I79_014126 Leucine-rich repeat flightless-interacting protein 2, Cricetulus griseus [G3HTA4]

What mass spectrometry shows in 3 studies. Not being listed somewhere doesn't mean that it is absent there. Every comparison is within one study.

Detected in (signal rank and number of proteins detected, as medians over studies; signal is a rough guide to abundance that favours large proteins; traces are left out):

• CHO-K1 cells  no. 2000 of 5000 (2 studies, 1900 to 2100)
• CHO-K1GS cells  no. 2400 of 4700 (1 study)

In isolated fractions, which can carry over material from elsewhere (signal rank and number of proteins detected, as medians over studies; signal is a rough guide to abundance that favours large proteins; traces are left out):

• CHO cells, subcellular fractions pooled  no. 1300 of 4600 (1 study)